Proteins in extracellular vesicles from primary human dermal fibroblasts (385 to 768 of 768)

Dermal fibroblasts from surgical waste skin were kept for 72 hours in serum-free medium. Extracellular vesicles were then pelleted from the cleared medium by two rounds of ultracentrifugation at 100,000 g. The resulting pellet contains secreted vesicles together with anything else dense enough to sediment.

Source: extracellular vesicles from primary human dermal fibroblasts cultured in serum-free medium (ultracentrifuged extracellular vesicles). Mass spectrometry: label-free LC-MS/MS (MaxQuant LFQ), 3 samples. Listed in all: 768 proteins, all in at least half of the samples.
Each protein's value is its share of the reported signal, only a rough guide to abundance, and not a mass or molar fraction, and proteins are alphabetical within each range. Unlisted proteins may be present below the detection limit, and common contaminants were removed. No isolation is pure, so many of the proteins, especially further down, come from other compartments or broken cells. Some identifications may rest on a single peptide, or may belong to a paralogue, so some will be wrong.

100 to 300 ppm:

| gene | protein |
| --- | --- |
| ARF4 | ADP-ribosylation factor 4 |
| ARPC3 | Actin-related protein 2/3 complex subunit 3 |
| ARPC4 | Actin-related protein 2/3 complex subunit 4 |
| BST1 | ADP-ribosyl cyclase/cyclic ADP-ribose hydrolase 2 |
| C3 | Complement C3 |
| CACNA2D1 | Voltage-dependent calcium channel subunit alpha-2/delta-1 |
| CCT6A | T-complex protein 1 subunit zeta |
| CD151 | CD151 antigen |
| CD248 | Endosialin |
| CD47 | Leukocyte surface antigen CD47 |
| CEMIP | Cell migration-inducing and hyaluronan-binding protein |
| CLDN11 | Claudin-11 |
| CLTA | Clathrin light chain A |
| EEF1D | Elongation factor 1-delta |
| FARP1 | FERM, ARHGEF and pleckstrin domain-containing protein 1 |
| FNDC1 | Fibronectin type III domain-containing protein 1 |
| FTL | Ferritin light chain |
| GLIPR2 | Golgi-associated plant pathogenesis-related protein 1 |
| GNB4 | Guanine nucleotide-binding protein subunit beta-4 |
| H2AC21 | Histone H2A type 2-B |
| H3-3A/H3-5 | Histone H3.3 |
| HLA-B | HLA class I histocompatibility antigen, B alpha chain |
| HSPD1 | 60 kDa heat shock protein, mitochondrial |
| IDH1 | Isocitrate dehydrogenase [NADP] cytoplasmic |
| ITGA1 | Integrin alpha-1 |
| KPNB1 | Importin subunit beta-1 |
| LASP1 | LIM and SH3 domain protein 1 |
| NIBAN2 | Protein Niban 2 |
| PARK7 | Parkinson disease protein 7 |
| PCBP1 | Poly(rC)-binding protein 1 |
| PRDX5 | Peroxiredoxin-5, mitochondrial |
| PSAT1 | Phosphoserine aminotransferase |
| RAB14 | Ras-related protein Rab-14 |
| RAN | GTP-binding nuclear protein Ran |
| RPL10 | Large ribosomal subunit protein uL16 |
| RPL15 | Large ribosomal subunit protein eL15 |
| RPL30 | Large ribosomal subunit protein eL30 |
| RPLP0 | Large ribosomal subunit protein uL10 |
| SLC44A2 | Choline transporter-like protein 2 |
| TXNDC5 | Thioredoxin domain-containing protein 5 |
| VAMP3/VAMP2 | Vesicle-associated membrane protein 3 |
| VDAC1 | Non-selective voltage-gated ion channel VDAC1 |

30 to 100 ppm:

| gene name | name |
| --- | --- |
| AARS1 | Alanine--tRNA ligase, cytoplasmic |
| ACE | Angiotensin-converting enzyme |
| ADGRE5 | Adhesion G protein-coupled receptor E5 |
| ADH5 | Alcohol dehydrogenase class-3 |
| AK1 | Adenylate kinase isoenzyme 1 |
| ANGPTL2 | Angiopoietin-related protein 2 |
| AP2A1 | AP-2 complex subunit alpha-1 |
| AP2B1 | AP-2 complex subunit beta |
| AP2M1 | AP-2 complex subunit mu |
| APOD | Apolipoprotein D |
| APPL2 | DCC-interacting protein 13-beta |
| ARHGAP1 | Rho GTPase-activating protein 1 |
| ARL6IP1 | ADP-ribosylation factor-like protein 6-interacting protein 1 |
| ATIC | Bifunctional purine biosynthesis protein ATIC |
| ATL3 | Atlastin-3 |
| ATP2B1 | Plasma membrane calcium-transporting ATPase 1 |
| ATRN | Attractin |
| BANF1 | Barrier-to-autointegration factor |
| CAMK2D | Calcium/calmodulin-dependent protein kinase type II subunit delta |
| CAND1 | Cullin-associated NEDD8-dissociated protein 1 |
| CAPN2 | Calpain-2 catalytic subunit |
| CAVIN3 | Caveolae-associated protein 3 |
| CBR1 | Carbonyl reductase [NADPH] 1 |
| CCN5 | CCN family member 5 |
| CCT4 | T-complex protein 1 subunit delta |
| CCT5 | T-complex protein 1 subunit epsilon |
| CCT7 | T-complex protein 1 subunit eta |
| CD276 | CD276 antigen |
| CD55 | Complement decay-accelerating factor |
| CDH11 | Cadherin-11 |
| CDH2 | Cadherin-2 |
| CFL2 | Cofilin-2 |
| CNP | 2',3'-cyclic-nucleotide 3'-phosphodiesterase |
| COL16A1 | Collagen alpha-1(XVI) chain |
| COL4A1 | Collagen alpha-1(IV) chain |
| COL8A1 | Collagen alpha-1(VIII) chain |
| COPA | Coatomer subunit alpha |
| COTL1 | Coactosin-like protein |
| COX5A | Cytochrome c oxidase subunit 5A, mitochondrial |
| CPNE1 | Copine-1 |
| CPNE3 | Copine-3 |
| CRABP2 | Cellular retinoic acid-binding protein 2 |
| CSRP1 | Cysteine and glycine-rich protein 1 |
| CTHRC1 | Collagen triple helix repeat-containing protein 1 |
| CTNND1 | Catenin delta-1 |
| CTSD | Cathepsin D |
| CUTA | Protein CutA |
| CYBRD1 | Plasma membrane ascorbate-dependent reductase CYBRD1 |
| DBN1 | Drebrin |
| DDAH1 | N(G),N(G)-dimethylarginine dimethylaminohydrolase 1 |
| DDOST | Dolichyl-diphosphooligosaccharide--protein glycosyltransferase 48 kDa subunit |
| DKK3 | Dickkopf-related protein 3 |
| DPT | Dermatopontin |
| DPYSL3 | Dihydropyrimidinase-related protein 3 |
| EEF1B2 | Elongation factor 1-beta |
| EHD4 | EH domain-containing protein 4 |
| ELN | Elastin |
| EPB41L3 | Band 4.1-like protein 3 |
| EPRS1 | Bifunctional glutamate/proline--tRNA ligase |
| ESD | S-formylglutathione hydrolase |
| ESYT1 | Extended synaptotagmin-1 |
| FASN | Fatty acid synthase |
| FHL2 | Four and a half LIM domains protein 2 |
| FKBP10 | Peptidyl-prolyl cis-trans isomerase FKBP10 |
| FKBP9 | Peptidyl-prolyl cis-trans isomerase FKBP9 |
| FLOT1 | Flotillin-1 |
| FST | Follistatin |
| FZD7 | Frizzled-7 |
| G6PD | Glucose-6-phosphate 1-dehydrogenase |
| GBE1 | 1,4-alpha-glucan-branching enzyme |
| GDI1 | Rab GDP dissociation inhibitor alpha |
| GLUD1/GLUD2 | Glutamate dehydrogenase 1, mitochondrial |
| GNAQ | Guanine nucleotide-binding protein G(q) subunit alpha |
| GPC1 | Glypican-1 |
| GPC6 | Glypican-6 |
| GRN | Progranulin |
| GSTO1 | Glutathione S-transferase omega-1 |
| H1-0 | Histone H1.0 |
| HNRNPA1/HNRNPA1L2 | Heterogeneous nuclear ribonucleoprotein A1 |
| HNRNPA2B1 | Heterogeneous nuclear ribonucleoproteins A2/B1 |
| HNRNPC | Heterogeneous nuclear ribonucleoproteins C1/C2 |
| HNRNPD | Heterogeneous nuclear ribonucleoprotein D0 |
| HNRNPM | Heterogeneous nuclear ribonucleoprotein M |
| HNRNPU | Heterogeneous nuclear ribonucleoprotein U |
| HSPA4 | Heat shock 70 kDa protein 4 |
| HSPE1 | 10 kDa heat shock protein, mitochondrial |
| IGSF8 | Immunoglobulin superfamily member 8 |
| IPO5 | Importin-5 |
| KIF5B | Kinesin-1 heavy chain |
| KRAS | GTPase KRas |
| LGALS3 | Galectin-3 |
| LIN7C | Protein lin-7 homolog C |
| MACROH2A1 | Core histone macro-H2A.1 |
| MAMDC2 | MAM domain-containing protein 2 |
| MAP1B | Microtubule-associated protein 1B |
| MDH1 | Malate dehydrogenase, cytoplasmic |
| MDH2 | Malate dehydrogenase, mitochondrial |
| MFAP2 | Microfibrillar-associated protein 2 |
| MFAP5 | Microfibrillar-associated protein 5 |
| MOXD1 | DBH-like monooxygenase protein 1 |
| MYADM | Myeloid-associated differentiation marker |
| MYH10 | Myosin-10 |
| NAP1L1 | Nucleosome assembly protein 1-like 1 |
| NCL | Nucleolin |
| NIBAN1 | Protein Niban 1 |
| NOTCH2 | Neurogenic locus notch homolog protein 2 |
| NQO1 | NAD(P)H dehydrogenase [quinone] 1 |
| P4HA1 | Prolyl 4-hydroxylase subunit alpha-1 |
| P4HA2 | Prolyl 4-hydroxylase subunit alpha-2 |
| PABPC1 | Polyadenylate-binding protein 1 |
| PARP4 | Protein mono-ADP-ribosyltransferase PARP4 |
| PDIA4 | Protein disulfide-isomerase A4 |
| PEBP1 | Phosphatidylethanolamine-binding protein 1 |
| PEPD | Xaa-Pro dipeptidase |
| PFKP | ATP-dependent 6-phosphofructokinase, platelet type |
| PGRMC1 | Membrane-associated progesterone receptor component 1 |
| PGRMC2 | Membrane-associated progesterone receptor component 2 |
| PLAUR | Urokinase plasminogen activator surface receptor |
| PLIN3 | Perilipin-3 |
| PLPP3 | Phospholipid phosphatase 3 |
| PPP1CB | Serine/threonine-protein phosphatase PP1-beta catalytic subunit |
| PPP2R1A | Serine/threonine-protein phosphatase 2A 65 kDa regulatory subunit A alpha isoform |
| PRDX2 | Peroxiredoxin-2 |
| PRDX4 | Peroxiredoxin-4 |
| PRKAR1A | cAMP-dependent protein kinase type I-alpha regulatory subunit |
| PRNP | Major prion protein |
| PRPS1/PRPS2 | Ribose-phosphate pyrophosphokinase 1 |
| PRSS23 | Serine protease 23 |
| PSMB7 | Proteasome subunit beta type-7 |
| PSMC2 | 26S proteasome regulatory subunit 7 |
| PSMD2 | 26S proteasome non-ATPase regulatory subunit 2 |
| PSMD3 | 26S proteasome non-ATPase regulatory subunit 3 |
| PTGIS | Prostacyclin synthase |
| PTMS | Parathymosin |
| RAB1B/RAB1C | Ras-related protein Rab-1B |
| RAB2A/RAB2B | Ras-related protein Rab-2A |
| RAB35 | Ras-related protein Rab-35 |
| RACK1 | Small ribosomal subunit protein RACK1 |
| RAD23B | UV excision repair protein RAD23 homolog B |
| RANBP1 | Ran-specific GTPase-activating protein |
| RAP2B | Ras-related protein Rap-2b |
| RDX | Radixin |
| RHOG | Rho-related GTP-binding protein RhoG |
| RPL10A | Large ribosomal subunit protein uL1 |
| RPL11 | Large ribosomal subunit protein uL5 |
| RPL12 | Large ribosomal subunit protein uL11 |
| RPL13A | Large ribosomal subunit protein uL13 |
| RPL14 | Large ribosomal subunit protein eL14 |
| RPL17 | Large ribosomal subunit protein uL22 |
| RPL18A | Large ribosomal subunit protein eL20 |
| RPL19 | Large ribosomal subunit protein eL19 |
| RPL21 | Large ribosomal subunit protein eL21 |
| RPL23 | Large ribosomal subunit protein uL14 |
| RPL23A | Large ribosomal subunit protein uL23 |
| RPL24 | Large ribosomal subunit protein eL24 |
| RPL27 | Large ribosomal subunit protein eL27 |
| RPL27A | Large ribosomal subunit protein uL15 |
| RPL28 | Large ribosomal subunit protein eL28 |
| RPL31 | Large ribosomal subunit protein eL31 |
| RPL32 | Large ribosomal subunit protein eL32 |
| RPL34 | Large ribosomal subunit protein eL34 |
| RPL35A | Large ribosomal subunit protein eL33 |
| RPL36 | Large ribosomal subunit protein eL36 |
| RPL5 | Large ribosomal subunit protein uL18 |
| RPL8 | Large ribosomal subunit protein uL2 |
| RPN1 | Dolichyl-diphosphooligosaccharide--protein glycosyltransferase subunit 1 |
| RPN2 | Dolichyl-diphosphooligosaccharide--protein glycosyltransferase subunit 2 |
| RPS13 | Small ribosomal subunit protein uS15 |
| RPS16 | Small ribosomal subunit protein uS9 |
| RPS17 | Small ribosomal subunit protein eS17 |
| RPS19 | Small ribosomal subunit protein eS19 |
| RPS20 | Small ribosomal subunit protein uS10 |
| RPS21 | Small ribosomal subunit protein eS21 |
| RPS23 | Small ribosomal subunit protein uS12 |
| RPS25 | Small ribosomal subunit protein eS25 |
| RPS27/RPS27L | Small ribosomal subunit protein eS27 |
| RPS5 | Small ribosomal subunit protein uS7 |
| RPS7 | Small ribosomal subunit protein eS7 |
| RRAS2 | Ras-related protein R-Ras2 |
| S100A13 | Protein S100-A13 |
| S100A16 | Protein S100-A16 |
| SARS1 | Serine--tRNA ligase, cytoplasmic |
| SEC13 | Protein SEC13 homolog |
| SEC22B | Vesicle-trafficking protein SEC22b |
| SEC23A | Protein transport protein Sec23A |
| SEPTIN9 | Septin-9 |
| SFPQ | Splicing factor, proline- and glutamine-rich |
| SH3GL1 | Endophilin-A2 |
| SLC16A1 | Monocarboxylate transporter 1 |
| SLC16A3 | Monocarboxylate transporter 4 |
| SLC1A4 | Neutral amino acid transporter A |
| SLC25A3 | Solute carrier family 25 member 3 |
| SLC25A6 | ADP/ATP translocase 3 |
| SLC2A1 | Solute carrier family 2, facilitated glucose transporter member 1 |
| SLC44A1 | Choline transporter-like protein 1 |
| SLC7A1 | High affinity cationic amino acid transporter 1 |
| SNX3 | Sorting nexin-3 |
| SOD1 | Superoxide dismutase [Cu-Zn] |
| SPOCK1 | Testican-1 |
| SRI | Sorcin |
| SSR4 | Translocon-associated protein subunit delta |
| ST13/ST13P4/ST13P5 | Hsc70-interacting protein |
| STIP1 | Stress-induced-phosphoprotein 1 |
| SURF4 | Surfeit locus protein 4 |
| SYNCRIP | Heterogeneous nuclear ribonucleoprotein Q |
| TALDO1 | Transaldolase |
| TARS1 | Threonine--tRNA ligase 1, cytoplasmic |
| TFRC | Transferrin receptor protein 1 |
| TMED10 | Transmembrane emp24 domain-containing protein 10 |
| TMED9 | Transmembrane emp24 domain-containing protein 9 |
| TPBG | Trophoblast glycoprotein |
| TPD52L2 | Tumor protein D54 |
| TPT1 | Translationally-controlled tumor protein |
| TSPAN6 | Tetraspanin-6 |
| TTYH3 | Protein tweety homolog 3 |
| TUBA1C | Tubulin alpha-1C chain |
| TUBB3 | Tubulin beta-3 chain |
| VAMP5 | Vesicle-associated membrane protein 5 |
| VASN | Vasorin |
| VDAC2 | Non-selective voltage-gated ion channel VDAC2 |
| YBX1 | Y-box-binding protein 1 |
| ZYX | Zyxin |

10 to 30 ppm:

| gene name | protein name |
| --- | --- |
| A1BG | Alpha-1B-glycoprotein |
| ABCC1 | Multidrug resistance-associated protein 1 |
| AHCY | Adenosylhomocysteinase |
| AKR1A1 | Aldo-keto reductase family 1 member A1 |
| AKR1C2 | Aldo-keto reductase family 1 member C2 |
| AKR7A2 | Aflatoxin B1 aldehyde reductase member 2 |
| ANO6 | Anoctamin-6 |
| APRT | Adenine phosphoribosyltransferase |
| ARF6 | ADP-ribosylation factor 6 |
| ATP6V0D1 | V-type proton ATPase subunit d 1 |
| ATP6V1A | V-type proton ATPase catalytic subunit A |
| CALHM5 | Calcium homeostasis modulator protein 5 |
| CAPG | Macrophage-capping protein |
| CASK | Peripheral plasma membrane protein CASK |
| CHMP4B | Charged multivesicular body protein 4b |
| CLSTN1 | Calsyntenin-1 |
| CMPK1 | UMP-CMP kinase |
| COL18A1 | Collagen alpha-1(XVIII) chain |
| COPB2 | Coatomer subunit beta' |
| COPE | Coatomer subunit epsilon |
| COPG1 | Coatomer subunit gamma-1 |
| COPS4 | COP9 signalosome complex subunit 4 |
| CTSA | Lysosomal protective protein |
| CXCL12 | Stromal cell-derived factor 1 |
| CYFIP1 | Cytoplasmic FMR1-interacting protein 1 |
| DBNL | Drebrin-like protein |
| DDX1 | ATP-dependent RNA helicase DDX1 |
| DDX3X | ATP-dependent RNA helicase DDX3X |
| EIF2S3/EIF2S3B | Eukaryotic translation initiation factor 2 subunit 3 |
| ERP29 | Endoplasmic reticulum resident protein 29 |
| ERP44 | Endoplasmic reticulum resident protein 44 |
| FAS | Tumor necrosis factor receptor superfamily member 6 |
| FHL1 | Four and a half LIM domains protein 1 |
| FLOT2 | Flotillin-2 |
| GFPT1 | Glutamine--fructose-6-phosphate aminotransferase [isomerizing] 1 |
| GLG1 | Golgi apparatus protein 1 |
| GNA13 | Guanine nucleotide-binding protein subunit alpha-13 |
| GNAI3 | Guanine nucleotide-binding protein G(i) subunit alpha-3 |
| GOLGA7 | Golgin subfamily A member 7 |
| GOT1 | Aspartate aminotransferase, cytoplasmic |
| GPC4 | Glypican-4 |
| HEXA | Beta-hexosaminidase subunit alpha |
| HK1 | Hexokinase-1 |
| HNRNPF | Heterogeneous nuclear ribonucleoprotein F |
| IARS1 | Isoleucine--tRNA ligase, cytoplasmic |
| ILK | Scaffold protein ILK |
| IST1 | IST1 homolog |
| LAP3 | Cytosol aminopeptidase |
| LARS1 | Leucine--tRNA ligase, cytoplasmic |
| LMAN1 | Protein ERGIC-53 |
| LMAN2 | Vesicular integral-membrane protein VIP36 |
| MEAK7 | MTOR-associated protein MEAK7 |
| MEGF6 | Multiple epidermal growth factor-like domains protein 6 |
| NAGLU | Alpha-N-acetylglucosaminidase |
| NARS1 | Asparagine--tRNA ligase, cytoplasmic |
| NONO | Non-POU domain-containing octamer-binding protein |
| NPEPPS | Puromycin-sensitive aminopeptidase |
| NUCB2 | Nucleobindin-2 |
| NUTF2 | Nuclear transport factor 2 |
| OTUB1 | Ubiquitin thioesterase OTUB1 |
| P3H1 | Prolyl 3-hydroxylase 1 |
| PAICS | Bifunctional phosphoribosylaminoimidazole carboxylase/phosphoribosylaminoimidazole succinocarboxamide synthetase |
| PCBP2 | Poly(rC)-binding protein 2 |
| PDCD5 | Programmed cell death protein 5 |
| PDLIM7 | PDZ and LIM domain protein 7 |
| PFKL | ATP-dependent 6-phosphofructokinase, liver type |
| PGLS | 6-phosphogluconolactonase |
| PGM1 | Phosphoglucomutase-1 |
| PHB2 | Prohibitin-2 |
| PODN | Podocan |
| PSMC3 | 26S proteasome regulatory subunit 6A |
| PSMC4 | 26S proteasome regulatory subunit 6B |
| PSMC5 | 26S proteasome regulatory subunit 8 |
| PSMD14 | 26S proteasome non-ATPase regulatory subunit 14 |
| PSMD7 | 26S proteasome non-ATPase regulatory subunit 7 |
| PVR | Poliovirus receptor |
| PYGB | Glycogen phosphorylase, brain form |
| RAB13 | Ras-related protein Rab-13 |
| RAB21 | Ras-related protein Rab-21 |
| RAB8B | Ras-related protein Rab-8B |
| RALB | Ras-related protein Ral-B |
| RARRES2 | Retinoic acid receptor responder protein 2 |
| RHOC | Rho-related GTP-binding protein RhoC |
| RPL22 | Large ribosomal subunit protein eL22 |
| RPL26/RPL26L1 | Large ribosomal subunit protein uL24 |
| RPL9 | Large ribosomal subunit protein uL6 |
| RPS26/RPS26P11 | Small ribosomal subunit protein eS26 |
| RSU1 | Ras suppressor protein 1 |
| RUVBL1 | RuvB-like 1 |
| SEC31A | Protein transport protein Sec31A |
| SGCB | Beta-sarcoglycan |
| SNAP23 | Synaptosomal-associated protein 23 |
| SND1 | Staphylococcal nuclease domain-containing protein 1 |
| SNX6 | Sorting nexin-6 |
| SOD2 | Superoxide dismutase [Mn], mitochondrial |
| SPPL2A | Signal peptide peptidase-like 2A |
| SRP9 | Signal recognition particle 9 kDa protein |
| STC2 | Stanniocalcin-2 |
| STMN1 | Stathmin |
| STX7 | Syntaxin-7 |
| STXBP3 | Syntaxin-binding protein 3 |
| TGM2 | Protein-glutamine gamma-glutamyltransferase 2 |
| TICAM2/TMED7 | TIR domain-containing adapter molecule 2 |
| TMEM43 | Transmembrane protein 43 |
| TSPO | Translocator protein |
| UBE2N | Ubiquitin-conjugating enzyme E2 N |
| UGGT1 | UDP-glucose:glycoprotein glucosyltransferase 1 |
| USP5 | Ubiquitin carboxyl-terminal hydrolase 5 |
| VPS35 | Vacuolar protein sorting-associated protein 35 |
| YARS1 | Tyrosine--tRNA ligase, cytoplasmic |

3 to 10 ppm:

| gene | protein |
| --- | --- |
| EIF3C/EIF3CL | Eukaryotic translation initiation factor 3 subunit C |
| GLRX3 | Glutaredoxin-3 |
| PI4KA/PI4KAP2 | Phosphatidylinositol 4-kinase alpha |
| PSME2 | Proteasome activator complex subunit 2 |
| RPS10 | Small ribosomal subunit protein eS10 |
| RPS15 | Small ribosomal subunit protein uS19 |
| RRBP1 | Ribosome-binding protein 1 |
| SGCE | Epsilon-sarcoglycan |
| TGFB1I1 | Transforming growth factor beta-1-induced transcript 1 protein |

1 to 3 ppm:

| gene name | protein name |
| --- | --- |
| FARSA | Phenylalanine--tRNA ligase alpha subunit |